## Manba – Beta-mannosidase, Rattus norvegicus

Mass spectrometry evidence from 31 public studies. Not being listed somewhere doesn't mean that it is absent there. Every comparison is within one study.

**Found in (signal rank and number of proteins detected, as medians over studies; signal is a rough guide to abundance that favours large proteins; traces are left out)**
urine	#430 of 1900 (1 study)
NR8383 cells	#1100 of 6000 (1 study)
INS-1 832/13 cells	#860 of 3200 (1 study)
cardiomyocyte-neuron co-culture	#870 of 2500 (1 study)
prostate	#1200 of 3900 (1 study)
NR8383 macrophages	#760 of 1300 (1 study)
submandibular gland	#1500 of 4700 (1 study)
bronchoalveolar lavage fluid	#740 of 1100 (1 study)
INS-1 cells	#1500 of 4600 (1 study)
kidney tubules	#1900 of 5900 (1 study)
kidney	#1800 of 5100 (5 studies, 1300 to 2000)
thymus	#1600 of 3800 (1 study)
neurointermediate lobe of pituitary	#2300 of 7400 (2 studies, 1700 to 3000)
cardiomyocytes	#2000 of 5500 (1 study)
bone marrow mesenchymal stromal cells	#2600 of 7300 (1 study)
liver	#2100 of 4100 (4 studies, 1700 to 2700)
glomerulus	#2900 of 6200 (1 study)
atrial cardiomyocytes	#2600 of 4400 (1 study)
frontal cortex	#3400 of 6700 (1 study)
INS-1E cells	#4300 of 10000 (1 study)
lung	#3900 of 7600 (2 studies, 3200 to 4700)
testis	#3800 of 5600 (1 study)

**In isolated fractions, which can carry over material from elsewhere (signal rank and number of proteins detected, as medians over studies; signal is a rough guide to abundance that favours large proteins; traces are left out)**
liver, microsomes	#1400 of 5400 (1 study)

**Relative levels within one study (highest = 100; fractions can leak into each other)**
kidney 100, lung 37, testis 30
microvascular fragment spheroids 100, angiotumoroids 68, tumor cell spheroids 35
fractions of INS-1E cells: membranes 100, whole 57, nucleus 24, cytoplasm 7

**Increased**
angiotumoroid (tumor cells plus microvascular fragments) vs tumor cell spheroid, in angiotumoroids of primary rat breast tumor cells co-cultured with adipose-derived microvascular fragments in low-attachment culture vs spheroids of primary rat breast tumor cells grown in low-attachment culture: 1.9× (n=4)
3D spheroid culture vs 2D monolayer culture, in primary cells from DMBA-induced mammary tumours of female Wistar rats, expanded in culture: 1.9× (n=5)

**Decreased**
bile acid diet (1% w/w, 10 days) vs control diet, in colonic epithelial cells isolated from male Wistar Munich rats: 1.5× (n=5)

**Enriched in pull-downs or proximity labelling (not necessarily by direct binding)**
UV crosslinking vs no UV, after pacSph labelling, in streptavidin pull-downs of pacSph-labelled sphingolipid-protein complexes from Sgpl1-knockout rat Ins1E cells: 14× (n=4, technical repeats)

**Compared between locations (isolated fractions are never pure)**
cytoplasm vs total lysate, in Rattus norvegicus INS-1E cells: 10× lower (n=3)
nucleus vs total lysate, in Rattus norvegicus INS-1E cells: 2.5× lower (n=3)
tubules vs glomeruli, after ex vivo perifusion, in Rattus norvegicus: 3× higher (n=3)
lung vs kidney, in Rattus norvegicus: 2.9× lower (n=4)
testis vs kidney, in Rattus norvegicus: 3.3× lower (n=4)